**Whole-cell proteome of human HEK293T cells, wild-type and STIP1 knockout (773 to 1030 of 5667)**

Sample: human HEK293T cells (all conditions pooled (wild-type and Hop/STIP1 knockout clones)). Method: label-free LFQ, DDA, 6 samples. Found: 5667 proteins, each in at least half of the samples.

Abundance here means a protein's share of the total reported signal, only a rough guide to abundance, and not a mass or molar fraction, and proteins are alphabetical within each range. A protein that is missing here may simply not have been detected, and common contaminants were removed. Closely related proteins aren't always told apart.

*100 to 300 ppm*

| gene | protein id | description |
| --- | --- | --- |
| AARS2 | Q5JTZ9 | Alanine--tRNA ligase, mitochondrial |
| ABCF1 | Q8NE71 | ATP-binding cassette sub-family F member 1 |
| ABCF2 | Q9UG63 | ATP-binding cassette sub-family F member 2 |
| ABHD10 | Q9NUJ1 | Palmitoyl-protein thioesterase ABHD10, mitochondrial |
| ACAD9 | Q9H845 | Complex I assembly factor ACAD9, mitochondrial |
| ACSL3 | O95573 | Fatty acid CoA ligase Acsl3 |
| ADNP | Q9H2P0 | Activity-dependent neuroprotector homeobox protein |
| ADSL | P30566 | Adenylosuccinate lyase |
| ADSS2 | P30520 | Adenylosuccinate synthetase isozyme 2 |
| AGPS | O00116 | Alkyldihydroxyacetonephosphate synthase, peroxisomal |
| AKR1B1 | P15121 | Aldo-keto reductase family 1 member B1 |
| ALDH7A1 | P49419 | Alpha-aminoadipic semialdehyde dehydrogenase |
| ALDH9A1 | P49189 | 4-trimethylaminobutyraldehyde dehydrogenase |
| ANP32E | Q9BTT0 | Acidic leucine-rich nuclear phosphoprotein 32 family member E |
| AP2A2 | O94973 | AP-2 complex subunit alpha-2 |
| APMAP | Q9HDC9 | Adipocyte plasma membrane-associated protein |
| ARF1/ARF3 | P84077 | ADP-ribosylation factor 1 |
| ATP5F1C | P36542 | ATP synthase F(1) complex subunit gamma, mitochondrial |
| ATP6V1A | P38606 | V-type proton ATPase catalytic subunit A |
| ATP6V1B2 | P21281 | V-type proton ATPase subunit B, brain isoform |
| ATXN10 | Q9UBB4 | Ataxin-10 |
| ATXN2L | Q8WWM7 | Ataxin-2-like protein |
| BAZ1A | Q9NRL2 | Bromodomain adjacent to zinc finger domain protein 1A |
| BCCIP | Q9P287 | BRCA2 and CDKN1A-interacting protein |
| BLMH | Q13867 | Bleomycin hydrolase |
| BMS1 | Q14692 | Ribosome biogenesis protein BMS1 homolog |
| BRD2 | P25440 | Bromodomain-containing protein 2 |
| BRIX1 | Q8TDN6 | Ribosome biogenesis protein BRX1 homolog |
| BUB3 | O43684 | Mitotic checkpoint protein BUB3 |
| BYSL | Q13895 | Bystin |
| CALD1 | E7EX44 | Caldesmon 1 |
| CBX1 | P83916 | Chromobox protein homolog 1 |
| CCDC124 | Q96CT7 | Coiled-coil domain-containing protein 124 |
| CD81 | P60033 | CD81 antigen |
| CDC42 | P60953 | Cell division control protein 42 homolog |
| CDH2 | P19022 | Cadherin-2 |
| CDKN2A | P42771 | Cyclin-dependent kinase inhibitor 2A |
| CDV3 | Q9UKY7 | Protein CDV3 homolog |
| CHTOP | Q9Y3Y2 | Chromatin target of PRMT1 protein |
| CIAPIN1 | Q6FI81 | Anamorsin |
| CIRBP | Q14011 | Cold-inducible RNA-binding protein |
| CLIC4 | Q9Y696 | Chloride intracellular channel protein 4 |
| CLPX | O76031 | ATP-dependent clpX-like chaperone, mitochondrial |
| CNPY2 | Q9Y2B0 | Protein canopy homolog 2 |
| COMT | P21964 | Catechol O-methyltransferase |
| COPS2 | P61201 | COP9 signalosome complex subunit 2 |
| COPS3 | Q9UNS2 | COP9 signalosome complex subunit 3 |
| COPS4 | Q9BT78 | COP9 signalosome complex subunit 4 |
| COPZ1 | P61923 | Coatomer subunit zeta-1 |
| CORO1C | Q9ULV4 | Coronin-1C |
| CSNK2A1/CSNK2A3 | P68400 | Casein kinase II subunit alpha |
| DCTPP1 | Q9H773 | dCTP pyrophosphatase 1 |
| DDX19A | Q9NUU7 | ATP-dependent RNA helicase DDX19A |
| DDX20 | Q9UHI6 | Probable ATP-dependent RNA helicase DDX20 |
| DDX27 | Q96GQ7 | Probable ATP-dependent RNA helicase DDX27 |
| DDX46 | A0A0C4DG89 | Probable ATP-dependent RNA helicase DDX46 |
| DDX52 | Q9Y2R4 | Probable ATP-dependent RNA helicase DDX52 |
| DDX54 | Q8TDD1 | ATP-dependent RNA helicase DDX54 |
| DFFA | O00273 | DNA fragmentation factor subunit alpha |
| DIAPH1 | O60610 | Protein diaphanous homolog 1 |
| DNAJA2 | O60884 | DnaJ homolog subfamily A member 2 |
| DNM2 | P50570 | Dynamin-2 |
| DNTTIP2 | Q5QJE6 | Deoxynucleotidyltransferase terminal-interacting protein 2 |
| DRG1 | Q9Y295 | Developmentally-regulated GTP-binding protein 1 |
| DUT | P33316 | Deoxyuridine 5'-triphosphate nucleotidohydrolase, mitochondrial |
| DYNC1LI1 | Q9Y6G9 | Cytoplasmic dynein 1 light intermediate chain 1 |
| DYNLL1 | P63167 | Dynein light chain 1, cytoplasmic |
| ECH1 | Q13011 | Delta(3,5)-Delta(2,4)-dienoyl-CoA isomerase, mitochondrial |
| ECI1 | P42126 | Enoyl-CoA delta isomerase 1, mitochondrial |
| EDF1 | O60869 | Endothelial differentiation-related factor 1 |
| EEF1A2 | Q05639 | Elongation factor 1-alpha 2 |
| EEF1E1 | O43324 | Eukaryotic translation elongation factor 1 epsilon-1 |
| EIF1 | P41567 | Eukaryotic translation initiation factor 1 |
| EIF1AX/EIF1AY | P47813 | Eukaryotic translation initiation factor 1A, X-chromosomal |
| EIF2A | Q9BY44 | Eukaryotic translation initiation factor 2A |
| EIF3J | O75822 | Eukaryotic translation initiation factor 3 subunit J |
| EIF3K | Q9UBQ5 | Eukaryotic translation initiation factor 3 subunit K |
| ELAC2 | Q9BQ52 | Zinc phosphodiesterase ELAC protein 2 |
| ELOB | Q15370 | Elongin-B |
| ELOC | Q15369 | Elongin-C |
| EPHX1 | P07099 | Epoxide hydrolase 1 |
| EPS15L1 | Q9UBC2 | Epidermal growth factor receptor substrate 15-like 1 |
| ERO1A | Q96HE7 | ERO1-like protein alpha |
| ETF1 | P62495 | Eukaryotic peptide chain release factor subunit 1 |
| EXOSC10 | Q01780 | Exosome complex component 10 |
| FARSA | Q9Y285 | Phenylalanine--tRNA ligase alpha subunit |
| FAU | P62861 | Ubiquitin-like FUBI-ribosomal protein eS30 fusion protein |
| FDPS | P14324 | Farnesyl pyrophosphate synthase |
| FSCN1 | Q16658 | Fascin |
| G6PD | P11413 | Glucose-6-phosphate 1-dehydrogenase |
| GEMIN5 | Q8TEQ6 | Gem-associated protein 5 |
| GFM1 | Q96RP9 | Elongation factor G, mitochondrial |
| GLA | P06280 | Alpha-galactosidase A |
| GLUL | P15104 | Glutamine synthetase |
| GOLGB1 | Q14789 | Golgin subfamily B member 1 |
| GOT1 | P17174 | Aspartate aminotransferase, cytoplasmic |
| GRHPR | Q9UBQ7 | Glyoxylate reductase/hydroxypyruvate reductase |
| GRSF1 | Q12849 | G-rich sequence factor 1 |
| GSPT1 | P15170 | Eukaryotic peptide chain release factor GTP-binding subunit ERF3A |
| GSTO1 | P78417 | Glutathione S-transferase omega-1 |
| GTF3C1 | Q12789 | General transcription factor 3C polypeptide 1 |
| HARS1 | P12081 | Histidine--tRNA ligase, cytoplasmic |
| HDAC1 | Q13547 | Histone deacetylase 1 |
| HDGFL2 | Q7Z4V5 | Hepatoma-derived growth factor-related protein 2 |
| HDHD5 | Q9BXW7 | Haloacid dehalogenase-like hydrolase domain-containing 5 |
| HK1 | P19367 | Hexokinase-1 |
| HMBS | P08397 | Porphobilinogen deaminase |
| HP1BP3 | Q5SSJ5 | Heterochromatin protein 1-binding protein 3 |
| HSDL2 | Q6YN16 | Hydroxysteroid dehydrogenase-like protein 2 |
| IDH3B | O43837 | Isocitrate dehydrogenase [NAD] subunit beta, mitochondrial |
| IPO7 | O95373 | Importin-7 |
| ITGB1 | P05556 | Integrin beta-1 |
| JUP | P14923 | Junction plakoglobin |
| KCTD12 | Q96CX2 | BTB/POZ domain-containing protein KCTD12 |
| KPNA4 | O00629 | Importin subunit alpha-3 |
| KPNA6 | O60684 | Importin subunit alpha-7 |
| LARS2 | Q15031 | Leucine--tRNA ligase, mitochondrial |
| LUC7L3 | O95232 | Luc7-like protein 3 |
| LYAR | Q9NX58 | Cell growth-regulating nucleolar protein |
| MACF1 | H3BPE1 | Microtubule actin crosslinking factor 1 |
| MACROH2A2 | Q9P0M6 | Core histone macro-H2A.2 |
| MCCC2 | Q9HCC0 | Methylcrotonoyl-CoA carboxylase beta chain, mitochondrial |
| METAP1 | P53582 | Methionine aminopeptidase 1 |
| MIA3 | Q5JRA6 | Transport and Golgi organization protein 1 homolog |
| MOGS | Q13724 | Mannosyl-oligosaccharide glucosidase |
| MPHOSPH10 | O00566 | U3 small nucleolar ribonucleoprotein protein MPP10 |
| MRI1 | Q9BV20 | Methylthioribose-1-phosphate isomerase |
| MRPL1 | Q9BYD6 | Large ribosomal subunit protein uL1m |
| MRPL13 | Q9BYD1 | Large ribosomal subunit protein uL13m |
| MRPS31 | Q92665 | Small ribosomal subunit protein mS31 |
| MTA2 | O94776 | Metastasis-associated protein MTA2 |
| MTDH | Q86UE4 | Protein LYRIC |
| MTHFD1L | Q6UB35 | Monofunctional C1-tetrahydrofolate synthase, mitochondrial |
| MTHFD2 | P13995 | Bifunctional methylenetetrahydrofolate dehydrogenase/cyclohydrolase, mitochondrial |
| NAA10 | P41227 | N-alpha-acetyltransferase 10 |
| NAXE | Q8NCW5 | NAD(P)H-hydrate epimerase |
| NCAPH | Q15003 | Condensin complex subunit 2 |
| NDRG1 | Q92597 | Protein NDRG1 |
| NDUFS2 | O75306 | NADH dehydrogenase [ubiquinone] iron-sulfur protein 2, mitochondrial |
| NDUFS3 | O75489 | NADH dehydrogenase [ubiquinone] iron-sulfur protein 3, mitochondrial |
| NKRF | O15226 | NF-kappa-B-repressing factor |
| NNT | Q13423 | NAD(P) transhydrogenase, mitochondrial |
| NOC3L | Q8WTT2 | Nucleolar complex protein 3 homolog |
| NOC4L | Q9BVI4 | Nucleolar complex protein 4 homolog |
| NOL6 | Q9H6R4 | Nucleolar protein 6 |
| NSF | P46459 | Vesicle-fusing ATPase |
| NUDT21 | O43809 | Cleavage and polyadenylation specificity factor subunit 5 |
| NUDT5 | Q9UKK9 | ADP-sugar pyrophosphatase |
| NUP210 | Q8TEM1 | Nuclear pore membrane glycoprotein 210 |
| NUP98 | P52948 | Nuclear pore complex protein Nup98-Nup96 |
| PABPC4 | Q13310 | Polyadenylate-binding protein 4 |
| PABPN1 | Q86U42 | Polyadenylate-binding protein 2 |
| PAK2 | Q13177 | Serine/threonine-protein kinase PAK 2 |
| PCK2 | Q16822 | Phosphoenolpyruvate carboxykinase [GTP], mitochondrial |
| PFDN2 | Q9UHV9 | Prefoldin subunit 2 |
| PFDN5 | Q99471 | Prefoldin subunit 5 |
| PHF6 | Q8IWS0 | PHD finger protein 6 |
| PIN1 | Q13526 | Peptidyl-prolyl cis-trans isomerase NIMA-interacting 1 |
| PITPNB | P48739 | Phosphatidylinositol transfer protein beta isoform |
| PLIN3 | O60664 | Perilipin-3 |
| PLRG1 | O43660 | Pleiotropic regulator 1 |
| PMPCB | O75439 | Mitochondrial-processing peptidase subunit beta |
| POLDIP3 | Q9BY77 | Polymerase delta-interacting protein 3 |
| POLR1A | O95602 | DNA-directed RNA polymerase I subunit RPA1 |
| POLR2A | P24928 | DNA-directed RNA polymerase II subunit RPB1 |
| POLR2B | P30876 | DNA-directed RNA polymerase II subunit RPB2 |
| POR | P16435 | NADPH--cytochrome P450 reductase |
| PPA2 | Q9H2U2 | Inorganic pyrophosphatase 2, mitochondrial |
| PPID | Q08752 | Peptidyl-prolyl cis-trans isomerase D |
| PPP2CA | P67775 | Serine/threonine-protein phosphatase 2A catalytic subunit alpha isoform |
| PRMT1 | Q99873 | Protein arginine N-methyltransferase 1 |
| PRMT5 | O14744 | Protein arginine N-methyltransferase 5 |
| PRPF3 | O43395 | U4/U6 small nuclear ribonucleoprotein Prp3 |
| PRPF4 | O43172 | U4/U6 small nuclear ribonucleoprotein Prp4 |
| PRPF40A | O75400 | Pre-mRNA-processing factor 40 homolog A |
| PRPF6 | O94906 | Pre-mRNA-processing factor 6 |
| PRRC2A | P48634 | Protein PRRC2A |
| PSMA4 | P25789 | Proteasome subunit alpha type-4 |
| PSMA6 | P60900 | Proteasome subunit alpha type-6 |
| PSMB2 | P49721 | Proteasome subunit beta type-2 |
| PSMB6 | P28072 | Proteasome subunit beta type-6 |
| PSMB7 | Q99436 | Proteasome subunit beta type-7 |
| PSMD13 | Q9UNM6 | 26S proteasome non-ATPase regulatory subunit 13 |
| PSME3 | P61289 | Proteasome activator complex subunit 3 |
| PTCD3 | Q96EY7 | Small ribosomal subunit protein mS39 |
| RAB11B | Q15907 | Ras-related protein Rab-11B |
| RAB14 | P61106 | Ras-related protein Rab-14 |
| RAB1B | Q9H0U4 | Ras-related protein Rab-1B |
| RAVER1 | Q8IY67 | Ribonucleoprotein PTB-binding 1 |
| RBM10 | P98175 | RNA-binding protein 10 |
| RNPEP | Q9H4A4 | Aminopeptidase B |
| RNPS1 | Q15287 | RNA-binding protein with serine-rich domain 1 |
| RPL18A | Q02543 | Large ribosomal subunit protein eL20 |
| RPL28 | P46779 | Large ribosomal subunit protein eL28 |
| RPRD1A | Q96P16 | Regulation of nuclear pre-mRNA domain-containing protein 1A |
| RRM1 | P23921 | Ribonucleoside-diphosphate reductase large subunit |
| RSF1 | Q96T23 | Remodeling and spacing factor 1 |
| RTN4 | Q9NQC3 | Reticulon-4 |
| SAE1 | Q9UBE0 | SUMO-activating enzyme subunit 1 |
| SARS1 | P49591 | Serine--tRNA ligase, cytoplasmic |
| SART1 | O43290 | U4/U6.U5 tri-snRNP-associated protein 1 |
| SCFD1 | Q8WVM8 | Sec1 family domain-containing protein 1 |
| SEC13 | P55735 | Protein SEC13 homolog |
| SEC23A | Q15436 | Protein transport protein Sec23A |
| SEC31A | O94979 | Protein transport protein Sec31A |
| SEC63 | Q9UGP8 | Translocation protein SEC63 homolog |
| SEPTIN11 | Q9NVA2 | Septin-11 |
| SEPTIN9 | Q9UHD8 | Septin-9 |
| SF3A2 | Q15428 | Splicing factor 3A subunit 2 |
| SKP1 | P63208 | S-phase kinase-associated protein 1 |
| SMARCA4 | P51532 | SWI/SNF-related matrix-associated actin-dependent regulator of chromatin subfamily A member 4 |
| SMC4 | Q9NTJ3 | Structural maintenance of chromosomes protein 4 |
| SNRPD1 | P62314 | Small nuclear ribonucleoprotein Sm D1 |
| SNX2 | O60749 | Sorting nexin-2 |
| SOD2 | P04179 | Superoxide dismutase [Mn], mitochondrial |
| SRM | P19623 | Spermidine synthase |
| SRP68 | Q9UHB9 | Signal recognition particle subunit SRP68 |
| SRP72 | O76094 | Signal recognition particle subunit SRP72 |
| SRP9 | P49458 | Signal recognition particle 9 kDa protein |
| SRSF10 | O75494 | Serine/arginine-rich splicing factor 10 |
| STAU1 | O95793 | Double-stranded RNA-binding protein Staufen homolog 1 |
| SUB1 | P53999 | Activated RNA polymerase II transcriptional coactivator p15 |
| SUCLG1 | P53597 | Succinate--CoA ligase [ADP/GDP-forming] subunit alpha, mitochondrial |
| SUGP2 | Q8IX01 | SURP and G-patch domain-containing protein 2 |
| SUGT1 | Q9Y2Z0 | Protein SGT1 homolog |
| SUPT6H | Q7KZ85 | Transcription elongation factor SPT6 |
| SYMPK | Q92797 | Symplekin |
| TFG | Q92734 | Protein TFG |
| THOC2 | Q8NI27 | THO complex subunit 2 |
| TJP1 | G5E9E7 | Zona occludens protein 1 |
| TMED10 | P49755 | Transmembrane emp24 domain-containing protein 10 |
| TMX1 | Q9H3N1 | Thioredoxin-related transmembrane protein 1 |
| TOMM34 | Q15785 | Mitochondrial import receptor subunit TOM34 |
| TOR1AIP1 | Q5JTV8 | Torsin-1A-interacting protein 1 |
| TP53BP1 | Q12888 | TP53-binding protein 1 |
| TPD52L2 | O43399 | Tumor protein D54 |
| TRA2B | P62995 | Transformer-2 protein homolog beta |
| TUBA1C | Q9BQE3 | Tubulin alpha-1C chain |
| UBE2I | P63279 | SUMO-conjugating enzyme UBC9 |
| UBE2M | P61081 | NEDD8-conjugating enzyme Ubc12 |
| UGGT1 | Q9NYU2 | UDP-glucose:glycoprotein glucosyltransferase 1 |
| USP10 | Q14694 | Ubiquitin carboxyl-terminal hydrolase 10 |
| USP39 | Q53GS9 | Ubiquitin carboxyl-terminal hydrolase 39 |
| USP7 | Q93009 | Ubiquitin carboxyl-terminal hydrolase 7 |
| UTP18 | Q9Y5J1 | U3 small nucleolar RNA-associated protein 18 homolog |
| UTP20 | O75691 | Small subunit processome component 20 homolog |
| VAPB | O95292 | Vesicle-associated membrane protein-associated protein B/C |
| VAT1 | Q99536 | Synaptic vesicle membrane protein VAT-1 homolog |
| VDAC3 | Q9Y277 | Non-selective voltage-gated ion channel VDAC3 |
| VPS35 | Q96QK1 | Vacuolar protein sorting-associated protein 35 |
| VRK1 | Q99986 | Serine/threonine-protein kinase VRK1 |
| WDR1 | O75083 | WD repeat-containing protein 1 |
| WDR12 | Q9GZL7 | Ribosome biogenesis protein WDR12 |
| YARS2 | Q9Y2Z4 | Tyrosine--tRNA ligase, mitochondrial |
| YLPM1 | P49750 | YLP motif-containing protein 1 |
| ZC3H11A | O75152 | Zinc finger CCCH domain-containing protein 11A |
| ZC3H14 | Q6PJT7 | Zinc finger CCCH domain-containing protein 14 |
| ZNF638 | Q14966 | Zinc finger protein 638 |